## CCS (copper chaperone for superoxide dismutase), Equus caballus

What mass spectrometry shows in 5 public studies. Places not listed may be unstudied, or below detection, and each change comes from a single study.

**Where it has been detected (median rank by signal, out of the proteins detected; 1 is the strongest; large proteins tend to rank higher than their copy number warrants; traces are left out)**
- left atrium [no. 910 of 3100 (3 studies, 460 to 1800)]
- left ventricle [no. 1100 of 3600 (2 studies, 420 to 1800)]
- right atrium [no. 1200 of 3900 (2 studies, 490 to 1800)]
- superficial digital flexor tendon [no. 1400 of 4600 (1 study)]
- common digital extensor tendon [no. 1600 of 3800 (1 study)]
- right ventricle [no. 1900 of 4600 (1 study)]
- deep digital flexor tendon [no. 1700 of 3900 (1 study)]
- endometrium [no. 1400 of 2000 (1 study)]